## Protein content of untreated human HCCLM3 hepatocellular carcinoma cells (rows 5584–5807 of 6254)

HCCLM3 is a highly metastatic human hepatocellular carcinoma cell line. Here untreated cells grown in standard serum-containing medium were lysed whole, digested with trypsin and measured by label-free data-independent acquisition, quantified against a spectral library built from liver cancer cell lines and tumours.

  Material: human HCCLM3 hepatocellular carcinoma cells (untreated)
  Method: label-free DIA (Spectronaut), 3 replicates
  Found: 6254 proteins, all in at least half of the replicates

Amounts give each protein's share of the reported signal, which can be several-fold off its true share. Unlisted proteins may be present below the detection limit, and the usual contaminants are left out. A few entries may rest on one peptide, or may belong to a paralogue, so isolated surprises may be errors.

POU domain, class 2, transcription factor 1 (POU2F1): 5.7 ppm; Structural maintenance of chromosomes protein 5 (SMC5): 5.7 ppm; BAG family molecular chaperone regulator 1 (BAG1): 5.7 ppm; Ubiquinone biosynthesis protein COQ9, mitochondrial (COQ9): 5.7 ppm; Adenosine deaminase (ADA): 5.7 ppm; FUN14 domain-containing protein 1 (FUNDC1): 5.7 ppm; Cilia- and flagella-associated protein 36 (CFAP36): 5.7 ppm; Nucleoporin NUP42 (NUP42): 5.7 ppm.
SURP and G-patch domain-containing protein 2 (SUGP2): 5.7 ppm; Protein sel-1 homolog 3 (SEL1L3): 5.6 ppm; Acyl-coenzyme A thioesterase 2, mitochondrial (ACOT2): 5.6 ppm; Ubiquitin carboxyl-terminal hydrolase 33 (USP33): 5.6 ppm; Integrator complex subunit 9 (INTS9): 5.6 ppm; HAUS augmin-like complex subunit 8 (HAUS8): 5.6 ppm; Intermediate conductance calcium-activated potassium channel protein 4 (KCNN4): 5.6 ppm; AFG2-interacting ribosome maturation factor (AIRIM): 5.6 ppm.
Phosphatidylinositol-3-phosphate phosphatase MTMR1 (MTMR1): 5.6 ppm; Ras-associated and pleckstrin homology domains-containing protein 1 (RAPH1): 5.6 ppm; Kinetochore-associated protein DSN1 homolog (DSN1): 5.6 ppm; Ubiquitin-like modifier-activating enzyme 7 (UBA7): 5.6 ppm; Up-regulator of cell proliferation (URGCP): 5.6 ppm; G1/S-specific cyclin-D1 (CCND1): 5.6 ppm; ATPase family gene 2 protein homolog B (AFG2B): 5.6 ppm; Numb-like protein (NUMBL): 5.6 ppm.
NEDD4-like E3 ubiquitin-protein ligase WWP1 (WWP1): 5.6 ppm; Acetyl-coenzyme A transporter 1 (SLC33A1): 5.5 ppm; L-fucose kinase (FCSK): 5.5 ppm; Glucocorticoid receptor (NR3C1): 5.5 ppm; Trafficking protein particle complex subunit 2-like protein (TRAPPC2L): 5.5 ppm; Histone deacetylase 4 (HDAC4): 5.5 ppm; Progranulin (GRN): 5.5 ppm; General transcription factor 3C polypeptide 6 (GTF3C6): 5.5 ppm.
Acyl-coenzyme A synthetase ACSM3, mitochondrial (ACSM3): 5.5 ppm; DIS3-like exonuclease 2 (DIS3L2): 5.5 ppm; Mitochondrial outer membrane protein SLC25A46 (SLC25A46): 5.5 ppm, found in 2 of 3; NHS-like protein 3 (NHSL3): 5.5 ppm; Ubiquitin carboxyl-terminal hydrolase 30 (USP30): 5.5 ppm; Conserved oligomeric Golgi complex subunit 3 (COG3): 5.5 ppm; Ankyrin repeat- and BTB/POZ domain-containing protein 3 (ABTB3): 5.5 ppm; Mediator of RNA polymerase II transcription subunit 11 (MED11): 5.5 ppm.
Trafficking protein particle complex subunit 11 (TRAPPC11): 5.5 ppm; MAP kinase-activating death domain protein (MADD): 5.5 ppm; Holliday junction recognition protein (HJURP): 5.5 ppm; Zinc finger protein 24 (ZNF24): 5.4 ppm; Zinc finger CCCH domain-containing protein 7A (ZC3H7A): 5.4 ppm; TBC1 domain family member 10A (TBC1D10A): 5.4 ppm; CCAAT/enhancer-binding protein beta (CEBPB): 5.4 ppm; Ubiquinone biosynthesis O-methyltransferase, mitochondrial (COQ3): 5.4 ppm.
Electron transfer flavoprotein regulatory factor 1 (ETFRF1): 5.4 ppm; Transmembrane protein 41B (TMEM41B): 5.4 ppm; Pleckstrin homology domain-containing family H member 3 (PLEKHH3): 5.4 ppm; MICOS complex subunit MIC25 (CHCHD6): 5.4 ppm, found in 2 of 3; Neurochondrin (NCDN): 5.3 ppm; Putative peptidyl-tRNA hydrolase PTRHD1 (PTRHD1): 5.3 ppm; DNA-directed RNA polymerase III subunit RPC9 (CRCP): 5.3 ppm; Tetratricopeptide repeat protein 28 (TTC28): 5.3 ppm.
Required for meiotic nuclear division protein 1 homolog (RMND1): 5.3 ppm, found in 2 of 3; Mediator of RNA polymerase II transcription subunit 29 (MED29): 5.3 ppm; E3 ubiquitin-protein ligase CBL (CBL): 5.3 ppm; Transforming growth factor beta-2 proprotein (TGFB2): 5.3 ppm; Non-structural maintenance of chromosomes element 1 homolog (NSMCE1): 5.3 ppm; Fanconi anemia group D2 protein (FANCD2): 5.3 ppm; Aspartate beta-hydroxylase domain-containing protein 1 (ASPHD1): 5.3 ppm; F-box only protein 6 (FBXO6): 5.3 ppm.
Cerebellar degeneration-related protein 2 (CDR2): 5.3 ppm; ATP-binding cassette sub-family C member 4 (ABCC4): 5.3 ppm; DnaJ homolog subfamily C member 9 (DNAJC9): 5.3 ppm; Bromodomain-containing protein 1 (BRD1): 5.3 ppm; Dymeclin (DYM): 5.3 ppm; Interleukin-1 receptor-associated kinase 4 (IRAK4): 5.3 ppm; DCN1-like protein 3 (DCUN1D3): 5.3 ppm; Tuberin (TSC2): 5.3 ppm.
BMP-2-inducible protein kinase (BMP2K): 5.2 ppm; Prostate tumor-overexpressed gene 1 protein (PTOV1): 5.2 ppm; Microtubule cross-linking factor 1 (MTCL1): 5.2 ppm; Solute carrier family 35 member F2 (SLC35F2): 5.2 ppm; Oxysterol-binding protein-related protein 2 (OSBPL2): 5.2 ppm; Mitoguardin 1 (MIGA1): 5.2 ppm; BLOC-2 complex member HPS3 (HPS3): 5.2 ppm; Angiopoietin-related protein 2 (ANGPTL2): 5.2 ppm.
Protein GPR107 (GPR107): 5.2 ppm; F-box only protein 3 (FBXO3): 5.2 ppm; DDB1- and CUL4-associated factor 11 (DCAF11): 5.2 ppm; Tonsoku-like protein (TONSL): 5.2 ppm; Transforming growth factor beta-1 proprotein (TGFB1): 5.2 ppm; R3H domain-containing protein 4 (R3HDM4): 5.2 ppm; Antigen peptide transporter 2 (TAP2): 5.2 ppm; Formylglycine-generating enzyme (SUMF1): 5.2 ppm.
Adenylosuccinate synthetase isozyme 1 (ADSS1): 5.1 ppm; Anaphase-promoting complex subunit 2 (ANAPC2): 5.1 ppm; U8 snoRNA-decapping enzyme (NUDT16): 5.1 ppm; Nuclear exosome regulator NRDE2 (NRDE2): 5.1 ppm; Abnormal spindle-like microcephaly-associated protein (ASPM): 5.1 ppm; Caskin-2 (CASKIN2): 5.1 ppm; Cytosolic phospholipase A2 gamma (PLA2G4C): 5.1 ppm; Tumor necrosis factor alpha-induced protein 3 (TNFAIP3): 5.1 ppm.
Mannosyl-oligosaccharide 1,2-alpha-mannosidase IB (MAN1A2): 5.1 ppm; Bromodomain-containing protein 9 (BRD9): 5.1 ppm; InaD-like protein (PATJ): 5.1 ppm; Vang-like protein 1 (VANGL1): 5.1 ppm; Attractin (ATRN): 5 ppm; Caspase-4 (CASP4): 5 ppm; Insulin receptor substrate 1 (IRS1): 5 ppm; RING-type E3 ubiquitin-protein ligase PPIL2 (PPIL2): 5 ppm, found in 2 of 3.
Lysosomal acid lipase/cholesteryl ester hydrolase (LIPA): 5 ppm; AN1-type zinc finger protein 1 (ZFAND1): 5 ppm; NFATC2-interacting protein (NFATC2IP): 5 ppm; CCR4-NOT transcription complex subunit 6-like (CNOT6L/CNOT6): 5 ppm; SLIT-ROBO Rho GTPase-activating protein 1 (SRGAP1): 5 ppm; G patch domain-containing protein 2 (GPATCH2): 5 ppm; Protein FAM114A2 (FAM114A2): 5 ppm; Tumor suppressor candidate 2 (TUSC2): 5 ppm.
M-phase phosphoprotein 6 (MPHOSPH6): 5 ppm; G protein-coupled receptor kinase 5 (GRK5): 5 ppm, found in 2 of 3; 3'-5' exoribonuclease HELZ2 (HELZ2): 4.9 ppm; E3 ubiquitin-protein ligase RNF128 (RNF128): 4.9 ppm; Phospholipid scramblase 3 (PLSCR3): 4.9 ppm; DNA polymerase beta (POLB): 4.9 ppm; Zinc finger MYM-type protein 4 (ZMYM4): 4.9 ppm; Neutral amino acid uniporter 4 (SLC36A4): 4.9 ppm.
Major centromere autoantigen B (CENPB): 4.9 ppm; Lysine-specific demethylase 3A (KDM3A): 4.9 ppm; Tubby-related protein 3 (TULP3): 4.9 ppm; Tumor necrosis factor receptor superfamily member 1A (TNFRSF1A): 4.9 ppm; Sorting nexin-33 (SNX33): 4.9 ppm; KICSTOR complex protein ITFG2 (ITFG2): 4.9 ppm; LIM domain-containing protein ajuba (AJUBA): 4.9 ppm, found in 2 of 3; E3 ubiquitin-protein ligase SMURF1 (SMURF1): 4.9 ppm.
Rho GTPase-activating protein 23 (ARHGAP23): 4.9 ppm, found in 2 of 3; Ubiquinol-cytochrome c reductase complex assembly factor 4 (UQCC4): 4.9 ppm; Hepatocyte nuclear factor 3-beta (FOXA2): 4.9 ppm; Rho GTPase-activating protein SYDE1 (SYDE1): 4.9 ppm; Activating signal cointegrator 1 complex subunit 1 (ASCC1): 4.8 ppm; Thrombospondin-3 (THBS3): 4.8 ppm, found in 2 of 3; Peptidyl-prolyl cis-trans isomerase FKBP7 (FKBP7): 4.8 ppm; AP-4 complex subunit sigma-1 (AP4S1): 4.8 ppm.
ADP-ribosylation factor GTPase-activating protein 3 (ARFGAP3): 4.8 ppm; Branched-chain-amino-acid aminotransferase, cytosolic (BCAT1): 4.8 ppm; Integrator complex subunit 8 (INTS8): 4.8 ppm; Probable E3 ubiquitin-protein ligase HERC1 (HERC1): 4.8 ppm; Mitochondrial import inner membrane translocase subunit Tim10 B (TIMM10B): 4.8 ppm; Cingulin (CGN): 4.8 ppm; Polyamine-transporting ATPase 13A3 (ATP13A3): 4.8 ppm; Cystathionine gamma-lyase (CTH): 4.8 ppm.
Zinc finger CCHC domain-containing protein 3 (ZCCHC3): 4.8 ppm; Beta-1,3-galactosyl-O-glycosyl-glycoprotein beta-1,6-N-acetylglucosaminyltransferase 3 (GCNT3): 4.8 ppm; Son of sevenless homolog 1 (SOS1): 4.8 ppm; Solute carrier family 38 member 10 (SLC38A10): 4.8 ppm; ATP-dependent translocase ABCB1 (ABCB1): 4.8 ppm; Oxysterols receptor LXR-beta (NR1H2/NR1H3): 4.8 ppm; Tetranectin (CLEC3B): 4.8 ppm, found in 2 of 3; Box C/D snoRNA protein 1 (ZNHIT6): 4.8 ppm.
KAT8 regulatory NSL complex subunit 1 (KANSL1): 4.8 ppm, found in 2 of 3; Ubiquitin carboxyl-terminal hydrolase 48 (USP48): 4.8 ppm; RING finger protein 141 (RNF141): 4.8 ppm; Short coiled-coil protein (SCOC): 4.7 ppm; Arf-GAP with Rho-GAP domain, ANK repeat and PH domain-containing protein 3 (ARAP3): 4.7 ppm, found in 2 of 3; Rap guanine nucleotide exchange factor 6 (RAPGEF6): 4.7 ppm; Short transient receptor potential channel 4-associated protein (TRPC4AP): 4.7 ppm; DDB1- and CUL4-associated factor 8 (DCAF8): 4.7 ppm.
Uveal autoantigen with coiled-coil domains and ankyrin repeats (UACA): 4.7 ppm; BLOC-1-related complex subunit 6 (BORCS6): 4.7 ppm; Adenylate cyclase type 7 (ADCY7): 4.7 ppm; Mitogen-activated protein kinase kinase kinase kinase 2 (MAP4K2): 4.7 ppm; Serine/threonine-protein kinase 17A (STK17A): 4.7 ppm, found in 2 of 3; Dystrophin (DMD): 4.7 ppm, found in 2 of 3; Serine/threonine-protein phosphatase 4 regulatory subunit 3B (PPP4R3B): 4.7 ppm; CDC42 small effector protein 1 (CDC42SE1): 4.7 ppm.
SH2B adapter protein 1 (SH2B1): 4.7 ppm; Phosphatidylinositol 4-kinase type 2-beta (PI4K2B): 4.7 ppm; SOSS complex subunit B2 (NABP1): 4.7 ppm, found in 2 of 3; Nucleus accumbens-associated protein 2 (NACC2): 4.7 ppm; Zinc finger and BTB domain-containing protein 38 (ZBTB38): 4.7 ppm; TRIO and F-actin-binding protein (TRIOBP): 4.7 ppm; Rho guanine nucleotide exchange factor 10 (ARHGEF10): 4.7 ppm; DnaJ homolog subfamily C member 1 (DNAJC1): 4.7 ppm.
CLIP-associating protein 2 (CLASP2): 4.6 ppm; Zinc transporter ZIP10 (SLC39A10): 4.6 ppm; Rho guanine nucleotide exchange factor 40 (ARHGEF40): 4.6 ppm; NAD-dependent protein deacetylase sirtuin-1 (SIRT1): 4.6 ppm; Protein Hook homolog 2 (HOOK2): 4.6 ppm; AKT-interacting protein (AKTIP): 4.6 ppm; UBX domain-containing protein 8 (UBXN8): 4.6 ppm; Disintegrin and metalloproteinase domain-containing protein 17 (ADAM17): 4.6 ppm.
Nuclear envelope pore membrane protein POM 121C (POM121C): 4.6 ppm; NAD-dependent protein deacylase sirtuin-6 (SIRT6): 4.6 ppm; Zinc finger CCCH domain-containing protein 11A (ZC3H11A): 4.6 ppm; Gamma-tubulin complex component 3 (TUBGCP3): 4.6 ppm; Vacuolar protein-sorting-associated protein 36 (VPS36): 4.6 ppm; Cytochrome c oxidase assembly factor 1 homolog (COA1): 4.6 ppm; Cyclin-dependent kinase 19 (CDK19): 4.6 ppm; Cip1-interacting zinc finger protein (CIZ1): 4.5 ppm.
Neurobeachin-like protein 1 (NBEAL1): 4.5 ppm; NK-tumor recognition protein (NKTR): 4.5 ppm, found in 2 of 3; COMM domain-containing protein 4 (COMMD4): 4.5 ppm; Thioredoxin domain-containing protein 11 (TXNDC11): 4.5 ppm; Calsyntenin-1 (CLSTN1): 4.5 ppm; Protein adenylyltransferase SelO, mitochondrial (SELENOO): 4.5 ppm; Endonuclease III-like protein 1 (NTHL1): 4.5 ppm; Nucleolar and coiled-body phosphoprotein 1 (NOLC1): 4.5 ppm.
FERM domain-containing protein 8 (FRMD8): 4.5 ppm; Rho GTPase-activating protein 45 (ARHGAP45): 4.5 ppm; Equilibrative nucleoside transporter 1 (SLC29A1): 4.5 ppm; Probable E3 ubiquitin-protein ligase HECTD4 (HECTD4): 4.5 ppm; Serine/threonine-protein kinase Chk1 (CHEK1): 4.5 ppm; Vimentin (VIM): 4.5 ppm; Sideroflexin-4 (SFXN4): 4.5 ppm; Epithelial discoidin domain-containing receptor 1 (DDR1): 4.5 ppm.
E3 ubiquitin-protein ligase RNF25 (RNF25): 4.5 ppm; [F-actin]-monooxygenase MICAL1 (MICAL1): 4.4 ppm; Zinc fingers and homeoboxes protein 1 (ZHX1): 4.4 ppm; TBC1 domain family member 2B (TBC1D2B): 4.4 ppm; Disintegrin and metalloproteinase domain-containing protein 28 (ADAM28): 4.4 ppm; Ribonuclease H2 subunit B (RNASEH2B): 4.4 ppm; Zinc finger protein 316 (ZNF316): 4.4 ppm; Zinc transporter ZIP1 (SLC39A1): 4.4 ppm.
Pseudouridylate synthase RPUSD2 (RPUSD2): 4.4 ppm; E3 ubiquitin-protein ligase HERC2 (HERC2): 4.4 ppm; Serine protease FAM111B (FAM111B): 4.4 ppm; Ephrin type-B receptor 4 (EPHB4): 4.4 ppm; E3 ubiquitin-protein ligase RNF31 (RNF31): 4.4 ppm; Cell division cycle protein 20 homolog (CDC20): 4.4 ppm; NF-kappa-B inhibitor alpha (NFKBIA): 4.3 ppm, found in 2 of 3; Pecanex-like protein 3 (PCNX3): 4.3 ppm.